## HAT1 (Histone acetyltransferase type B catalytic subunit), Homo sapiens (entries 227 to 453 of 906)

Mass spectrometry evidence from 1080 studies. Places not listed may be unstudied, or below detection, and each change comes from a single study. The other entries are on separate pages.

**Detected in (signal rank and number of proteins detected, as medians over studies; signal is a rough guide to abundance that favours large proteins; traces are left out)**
• JeKo-1 cells; #1400 of 5500 (1 study)
• HT-29 cells; #1600 of 7100 (6 studies, 810 to 3400)
• SCC13 cells; #1200 of 4400 (1 study)
• HD-MB03 cells; #1200 of 4300 (2 studies, 1100 to 1400)
• C-33 A cells; #690 of 1400 (1 study)
• Huh1 cells; #1400 of 5900 (2 studies, 1300 to 1600)
• N/TERT keratinocytes; #1300 of 4700 (1 study)
• peripheral blood leukocytes; #1200 of 4100 (1 study)
• LX-2 cells; #1600 of 7300 (2 studies, 1500 to 1700)
• HEL92.1.7 cells; #1400 of 5800 (1 study)
• ChiPS4 cells; #1200 of 3900 (1 study)
• BxPC-3 cells; #1100 of 3300 (3 studies, 970 to 1200)
• A549 cells (Homo sapiens with Human adenovirus C serotype 5); #1400 of 5600 (1 study)
• HT-1080 cells; #1300 of 5000 (5 studies, 1100 to 1800)
• ovarian clear cell carcinoma cells; #1500 of 6100 (1 study)
• A549 cells; #1500 of 6300 (27 studies, middle half 1200 to 1900)
• HFE cells; #780 of 1700 (1 study)
• RC-K8 cells; #1700 of 7800 (1 study)
• HepG2 cells; #1500 of 6200 (19 studies, middle half 1100 to 1700)
• SW48 cells; #1100 of 3400 (1 study)
• T-ALL cells; #1700 of 7500 (1 study)
• DLD-1 cells; #1200 of 4200 (8 studies, middle half 1100 to 1500)
• peripheral blood leukemia cells; #1400 of 5600 (3 studies, 1100 to 1500)
• OCI-Ly1 cells; #1700 of 7900 (1 study)
• IMR-32 cells; #1100 of 3200 (1 study)
• Calu-3 cells (Homo sapiens with Severe acute respiratory syndrome coronavirus 2); #1700 of 7400 (4 studies, 1400 to 1800)
• EBC-1 cells; #1600 of 7100 (1 study)
• OCI-AML3 cells; #1300 of 4300 (3 studies, 960 to 1600)
• SNU-475 cells; #620 of 1000 (1 study)
• WPMY-1 cells; #1100 of 3100 (1 study)
• MUTZ-3 cells; #1300 of 4200 (1 study)
• RCC4 cells; #1600 of 6300 (1 study)
• 22Rv1 cells; #1400 of 5100 (9 studies, middle half 1100 to 1600)
• glioblastoma cells; #1600 of 6400 (5 studies, 940 to 3900)
• differentiated neural progenitor cells; #1500 of 5900 (1 study)
• Caki-1 cells; #930 of 2200 (3 studies, 790 to 1300)
• hTERT-BJ-5ta fibroblasts; #960 of 2300 (1 study)
• diffuse intrinsic pontine glioma cells; #1000 of 2600 (1 study)
• LN-18 cells; #950 of 2300 (1 study)
• SET-2 cells; #1500 of 5900 (1 study)
• SUIT-2.028 cells; #840 of 1700 (1 study)
• PeTa cells; #1200 of 3700 (1 study)
• fibroblasts (Homo sapiens with human cytomegalovirus); #1600 of 6600 (1 study)
• prostate cancer organoids; #1700 of 7100 (1 study)
• gastric cancer cell lines; #1700 of 7500 (1 study)
• A549 cells (Homo sapiens with Severe acute respiratory syndrome coronavirus 2); #1300 of 4100 (4 studies, 1100 to 2100)
• A549 cells (Homo sapiens with Simian adenovirus Y25 with Severe acute respiratory syndrome coronavirus 2); #1600 of 6400 (1 study)
• HSMM-C3 cells; #1300 of 4100 (1 study)
• OE33 cells; #1400 of 4600 (2 studies, 1100 to 1700)
• neural stem cell spheroids; #1000 of 2600 (1 study)
• BJ-5ta cells; #1600 of 6400 (1 study)
• bone marrow reticulocytes; #840 of 1700 (1 study)
• NT2 cells; #1600 of 6100 (2 studies, 1000 to 2200)
• thymus; #1100 of 3100 (1 study)
• GAMG cells; #1700 of 7000 (2 studies)
• mammary xenograft tumor (Homo sapiens with Mus musculus); #1800 of 8100 (1 study)
• Calu-3 cells; #1800 of 7400 (2 studies, 1700 to 1800)
• JSQ-3 cells; #1200 of 3300 (1 study)
• cultured breast cell line; #1700 of 6900 (1 study)
• GSC456 glioblastoma stem cells; #1700 of 7000 (1 study)
• 2102Ep cells; #1200 of 3200 (1 study)
• OE19 cells; #1200 of 3200 (1 study)
• H292 cells; #850 of 1700 (1 study)
• TT cells; #1900 of 8100 (1 study)
• SK-N-BE(2) cells (Homo sapiens with Human alphaherpesvirus 3); #1600 of 5600 (1 study)
• NCI-H1975 cells; #1500 of 5500 (2 studies, 1400 to 1700)
• RPE1 cells; #1200 of 3000 (5 studies, 600 to 3600)
• activated CD4+ T cells; #1200 of 3400 (1 study)
• Caco-2 cells (Homo sapiens with Severe acute respiratory syndrome coronavirus 2); #1500 of 5100 (4 studies, 1400 to 2400)
• LN-229 cells; #1100 of 2900 (1 study)
• Caco-2 cells; #1400 of 4500 (7 studies, 590 to 3600)
• enteroids; #1700 of 6300 (1 study)
• HCC1937 cells; #1300 of 4100 (1 study)
• NCI-H838 cells; #1200 of 3100 (1 study)
• CD4+ T cells; #1900 of 7700 (2 studies, 940 to 2800)
• T24 cells; #1400 of 4400 (4 studies, 810 to 2500)
• MKN cells; #1000 of 2200 (1 study)
• frontal lobe; #1200 of 3000 (1 study)
• DAOY cells; #1700 of 5900 (2 studies, 1200 to 2100)
• SK-HEP-1 cells; #1300 of 3600 (1 study)
• acute myeloid leukemia cells; #1400 of 4300 (1 study)
• ML-2 cells; #1600 of 5800 (1 study)
• RH36 cells; #1400 of 4300 (1 study)
• DKFZ-BT66 cells; #1600 of 5700 (1 study)
• GP2d cells; #1700 of 6200 (1 study)
• dermal microvascular endothelial cells; #1800 of 6700 (2 studies, 1600 to 2000)
• Patu-T cells; #1200 of 2800 (1 study)
• ventricular zone; #1100 of 2600 (1 study)
• 786-O cells; #1000 of 2200 (1 study)
• CD34+ hematopoietic stem/progenitor cells; #1800 of 7000 (1 study)
• HPDE cells; #1100 of 2500 (1 study)
• AML cells; #1700 of 5800 (4 studies, 1100 to 2200)
• HCC827 cells; #1500 of 4500 (2 studies, 650 to 2300)
• SK-N-BE(2)-C cells; #1500 of 4700 (1 study)
• SUIT-2 cells; #1100 of 2300 (2 studies, 1000 to 1100)
• AsPC-1 cells; #1400 of 4000 (1 study)
• iPSC-derived podocytes; #1300 of 3400 (1 study)
• WM-266-4 cells; #1100 of 2500 (1 study)
• UM-UC-3 cells; #1500 of 4100 (2 studies, 720 to 2200)
• LNCaP-abl cells; #980 of 1900 (1 study)
• brain endothelial cells; #2100 of 8500 (1 study)
• liver sinusoidal endothelial cells; #1900 of 6800 (1 study)
• lymphoblastoid cells; #1400 of 3600 (2 studies)
• H1792 cells; #1200 of 2900 (1 study)
• Hs 766T cells; #1100 of 2400 (2 studies, 1000 to 1200)
• neurons; #1700 of 5800 (1 study)
• medulloblastoma; #2000 of 7700 (2 studies, 1600 to 2400)
• pericytes; #1800 of 6500 (1 study)
• luminal progenitor cells; #1800 of 5800 (1 study)
• tumor pericytes; #1700 of 5600 (1 study)
• TEX cells; #1900 of 6800 (1 study)
• SCC61 cells; #1300 of 3300 (1 study)
• 92-1 cells; #1300 of 2900 (1 study)
• H1688 cells; #1100 of 2200 (1 study)
• RS4;11 cells; #1800 of 5800 (1 study)
• SD-1 cells; #1800 of 5700 (1 study)
• SNU-387 cells; #1900 of 6300 (2 studies, 1800 to 1900)
• intermediate monocytes; #1500 of 4100 (1 study)
• myoblasts; #1000 of 2000 (1 study)
• ERα-CALUX cells; #1600 of 4700 (1 study)
• H1944 cells; #1200 of 2700 (1 study)
• cervical squamous cell carcinoma cells; #1900 of 6300 (1 study)
• iPSC-derived cardiomyocytes; #1900 of 6200 (5 studies, 740 to 3300)
• DKFZ-BT40 cells; #1800 of 5600 (1 study)
• pancreatic duct-like organoids; #1700 of 5200 (2 studies, 1400 to 2000)
• SNU-C5 cells (Homo sapiens with Escherichia coli); #2300 of 9100 (1 study)
• HK-2 cells; #1600 of 4600 (2 studies, 940 to 2300)
• trophectoderm stem cells; #1300 of 3000 (1 study)
• bone marrow mesenchymal stem cells; #1800 of 5500 (2 studies, 1300 to 2200)
• HEK293T cells (Homo sapiens with Severe acute respiratory syndrome coronavirus 2); #1700 of 5200 (1 study)
• LM2 cells; #2100 of 7400 (1 study)
• BT-474 cells; #1800 of 5800 (4 studies, 920 to 3800)
• SNU-C5 cells; #2100 of 8000 (1 study)
• bladder cancer cell lines; #1700 of 4900 (1 study)
• SK-N-BE(2) cells; #2000 of 6600 (2 studies, 1900 to 2100)
• KMS-34 cells; #1700 of 4700 (1 study)
• H226 cells; #1400 of 3100 (1 study)
• CD8+ T cells; #1300 of 2900 (1 study)
• fibroblasts; #2000 of 6800 (5 studies, 1800 to 3300)
• SiHa cells; #920 of 1400 (1 study)
• iPSC-derived microglia; #2000 of 6700 (2 studies, 1500 to 2500)
• NUGC cells; #1200 of 2200 (1 study)
• HPNE cells; #1700 of 4900 (1 study)
• MDA-MB-231 cells; #1700 of 4700 (33 studies, middle half 1400 to 2000)
• THP-1 macrophages; #1700 of 4800 (8 studies, middle half 1300 to 2000)
• OVCAR-3 cells; #2100 of 7300 (3 studies, 1300 to 3400)
• AC16 cells (Homo sapiens with Severe acute respiratory syndrome coronavirus 2); #1600 of 4400 (1 study)
• UT-7 cells; #1900 of 5900 (1 study)
• bone marrow plasma cells; #1900 of 5900 (1 study)
• fibroblasts (Homo sapiens with Human betaherpesvirus 5); #2100 of 6900 (1 study)
• lentoid bodies; #2300 of 8700 (1 study)
• MDA-MB-435 cells; #1100 of 2000 (1 study)
• colon organoids; #1800 of 5400 (2 studies, 1800 to 2000)
• Capan-2 cells; #1200 of 2400 (3 studies, 1000 to 2300)
• imBMEP-A cells; #1500 of 3500 (1 study)
• HaCaT cells (Homo sapiens with Human alphaherpesvirus 1); #1900 of 5800 (1 study)
• Ishikawa cells; #1900 of 5400 (2 studies, 1600 to 2100)
• PL45 cells; #1300 of 2500 (1 study)
• HFFF-TERT fibroblasts (Homo sapiens with Vaccinia virus); #2100 of 6900 (2 studies, 1900 to 2300)
• U-87 MG cells; #1800 of 5200 (4 studies, 1300 to 2000)
• patient-derived tumoroids; #2100 of 6600 (1 study)
• EA.hy926 cells; #2300 of 7900 (2 studies, 1600 to 2900)
• NCI-H23 cells; #1900 of 5400 (2 studies, 890 to 2900)
• astrocytes (Homo sapiens with Human immunodeficiency virus 1 with Severe acute respiratory syndrome coronavirus 2); #1900 of 5600 (1 study)
• pericytes (Homo sapiens with Human immunodeficiency virus 1 with Severe acute respiratory syndrome coronavirus 2); #2100 of 6500 (1 study)
• astrocytes; #1600 of 4000 (2 studies, 1100 to 2200)
• THP-1 macrophages (Homo sapiens with Vaccinia virus); #2200 of 7200 (1 study)
• K029A cells; #2100 of 6600 (1 study)
• retinal pigment epithelium; #2200 of 7100 (1 study)
• THP-1 cells (Homo sapiens with Mycobacterium marinum); #1400 of 3100 (1 study)
• MDA-MB-436 cells; #1000 of 1600 (1 study)
• JJN-3 cells; #2400 of 8400 (1 study)
• SKOV3-IP1 cells; #2100 of 6300 (1 study)
• Huh7 cells (Homo sapiens with Severe acute respiratory syndrome coronavirus 2); #2000 of 5900 (2 studies, 1900 to 2100)
• KGN cells; #1700 of 4100 (3 studies, 1500 to 3000)
• cholangiocytes; #2300 of 7500 (1 study)
• NCH82 cells; #1300 of 2600 (1 study)
• A549-hACE2 cells (Homo sapiens with Severe acute respiratory syndrome coronavirus 2); #2200 of 6700 (1 study)
• A549-hACE2 cells; #2200 of 6700 (1 study)
• medulloblastoma tumor; #2400 of 8300 (1 study)
• KM12L4a cells; #2000 of 5600 (1 study)
• AMO-1 cells; #1700 of 3900 (2 studies, 1400 to 2000)
• osteoblasts; #2200 of 7100 (1 study)
• glioblastoma primary cells; #1500 of 3200 (1 study)
• dental pulp stem cells; #1800 of 4400 (1 study)
• cancer cell lines; #2200 of 6900 (2 studies, 1400 to 3000)
• HFFF-TERT fibroblasts; #2200 of 6900 (2 studies, 2000 to 2500)
• MKL-1 cells (Homo sapiens with Merkel cell polyomavirus); #1700 of 3900 (1 study)
• PC-3 cells; #2000 of 5800 (8 studies, middle half 1800 to 2200)
• monocytes (Homo sapiens with Zika virus); #1400 of 2800 (1 study)
• brainstem organoids; #1500 of 3000 (1 study)
• HFFF-TERT fibroblasts (Homo sapiens with Human betaherpesvirus 5); #2300 of 7000 (2 studies, 2100 to 2400)
• SNU-423 cells; #2200 of 6600 (1 study)
• LS1034 cells; #2400 of 7900 (1 study)
• LNCaP AI cells; #2200 of 6700 (1 study)
• lung microvascular endothelial cells; #1800 of 4600 (1 study)
• MCF7-TR cells; #1500 of 3100 (1 study)
• RPTEC/TERT1 cells; #1600 of 3300 (2 studies, 1200 to 2000)
• HaCaT cells; #2100 of 5800 (5 studies, 880 to 2700)
• oral squamous cell carcinoma; #1900 of 4600 (1 study)
• HUVEC; #2200 of 6500 (5 studies, 2000 to 3800)
• A-498 cells; #2000 of 5300 (2 studies, 1100 to 3000)
• skin fibroblasts; #1800 of 4400 (5 studies, 650 to 2500)
• SK-N-SH cells; #1600 of 3300 (1 study)
• endothelial cells; #1800 of 4300 (1 study)
• H1975 cells; #1500 of 3000 (1 study)
• kidney endothelial cells; #2600 of 8500 (1 study)
• VCaP cells; #2200 of 6300 (2 studies, 2100 to 2400)
• pericytes (Homo sapiens with Severe acute respiratory syndrome coronavirus 2); #2300 of 6500 (1 study)
• HFE145 cells; #1400 of 2400 (1 study)
• regulatory T cells; #1600 of 3100 (1 study)
• KM12 cells; #2300 of 6700 (1 study)
• pluripotent stem cell-derived neurons; #1800 of 4100 (1 study)
• endometrium; #1800 of 4000 (1 study)
• HFF-1 cells (Homo sapiens with Human betaherpesvirus 5); #2000 of 5100 (1 study)
• renal proximal tubular epithelial cells (Homo sapiens with BK polyomavirus); #2500 of 7500 (1 study)
• umbilical vein endothelial cells; #2100 of 5600 (4 studies, 1500 to 3100)
• bone marrow; #1800 of 3800 (2 studies, 1300 to 2300)
• SK-N-SH cells (Homo sapiens with Japanese encephalitis virus); #1600 of 3200 (1 study)
• SK-N-SH cells (Homo sapiens with West Nile virus); #1600 of 3200 (1 study)
• aortic endothelial cells; #2300 of 6100 (2 studies, 2200 to 2300)
• brain organoids (Homo sapiens with Oropouche virus); #2100 of 5200 (1 study)
• HFF-1 cells; #2100 of 5400 (3 studies, 1700 to 5800)
• lung; #2700 of 8800 (3 studies, 1800 to 4100)
• 3D bone model; #1700 of 3300 (1 study)
• astrocytes (Homo sapiens with Severe acute respiratory syndrome coronavirus 2); #2200 of 5600 (1 study)
• Hep3B2.1-7 cells; #2400 of 6600 (1 study)